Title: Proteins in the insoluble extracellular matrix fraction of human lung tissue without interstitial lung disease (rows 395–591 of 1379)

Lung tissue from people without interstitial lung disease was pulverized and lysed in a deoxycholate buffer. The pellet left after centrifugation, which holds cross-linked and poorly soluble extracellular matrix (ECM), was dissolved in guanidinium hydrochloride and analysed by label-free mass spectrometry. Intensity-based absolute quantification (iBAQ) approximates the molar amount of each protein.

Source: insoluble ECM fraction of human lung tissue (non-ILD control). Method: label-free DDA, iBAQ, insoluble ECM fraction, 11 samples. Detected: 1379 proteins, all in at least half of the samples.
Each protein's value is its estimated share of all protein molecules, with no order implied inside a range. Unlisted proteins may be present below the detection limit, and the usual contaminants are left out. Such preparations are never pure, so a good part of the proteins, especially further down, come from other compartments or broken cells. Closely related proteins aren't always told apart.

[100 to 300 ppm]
- ACP5
- ACTR2
- AK1
- ANXA3
- APOC1
- APOH
- ATP5F1D
- BLVRB
- BST2
- C1QC
- CALD1
- CAPZA1
- CAVIN2
- CCT2
- CDC42
- CDH1
- CIRBP
- CLIC1
- COL6A5
- CORO1A
- COX6B1
- CRYAB
- CTSH
- DKK2
- DPYSL3
- EEF2
- EPHX1
- EZR
- GK3
- GNB2
- H1-10
- HLA-A
- HLA-DPA1
- HNRNPC
- HP1BP3
- HPX
- HSP90AB1
- HSPA9
- HSPB6
- IGFBP7
- IGHG3
- IGK
- IGKV4-1
- ILK
- ITIH2
- ITIH5
- LASP1
- LTBP2
- MATN2
- MLEC
- MNDA
- MT-CO3
- MTCH2
- NDUFA11
- NDUFA12
- NDUFA13
- NDUFA9
- NDUFB10
- NDUFS4
- NDUFS6
- NNT
- P4HB
- PCBP1
- PCBP2
- RACK1
- RNASE2
- RNASE4
- RNH1
- RPL11
- RPL26
- RPL5
- RPLP2
- RPS18
- SEPTIN7
- SERPINA3
- SFXN3
- SLC25A5
- SPTBN4
- SURF4
- TALDO1
- TMED10
- TMED9
- TMEM33
- TMEM43
- TPM1
- TPP1
- TTR
- TUFM
- VAT1
- VCP
- VWF
- WDR1
- YBX1
- YWHAE

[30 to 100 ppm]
- AHNAK
- AHSG
- ANG
- AP2M1
- ARF4
- ARL8B
- ARPC1B
- ATP1A1
- ATP2A2
- AZGP1
- BST1
- C1QBP
- CAP1
- CAPG
- CAPZA2
- CAV2
- CD63
- CKM
- CLTC
- COX7A2
- CYBRD1
- DNAJB9
- DYNLL1
- ECM1
- EIF5A
- EWSR1
- FABP4
- FBP1
- FGL2
- FOLR1
- GC
- GLUD1
- GNB1
- GREM2
- HADHA
- HLA-B
- HLA-C
- HMGB2
- HNRNPH3
- HSD17B11
- HSPE1
- ICAM1
- IDH2
- IFI30
- IGHG4
- IGKV3D-11
- IGLV1-47
- IGLV3-21
- IQGAP1
- ITGA1
- ITIH4
- KNG1
- LCN2
- LCP1
- LMAN1
- LMNB2
- LTBP1
- MCU
- MMP28
- MTX2
- NCL
- NDUFA6
- NDUFA7
- NDUFB11
- NDUFB9
- NDUFS8
- NONO
- NPM1
- NT5E
- ORM2
- PARK7
- PDIA6
- PF4
- PGAM1
- PRSS23
- PSME1
- PTMS
- RAB7A
- RPL30
- RPLP0
- RPS15A
- RPS3A
- RPSA
- SAMHD1
- SCP2
- SDHB
- SERPINF2
- SLC25A13
- SLC25A4
- SLC25A6
- SLC2A1
- SLC34A2
- SQOR
- SRPX
- SRSF3
- SSR4
- SUCLG1
- TNFSF10
- UQCRFS1
- VASP
- WARS1
- YWHAB
- ZYX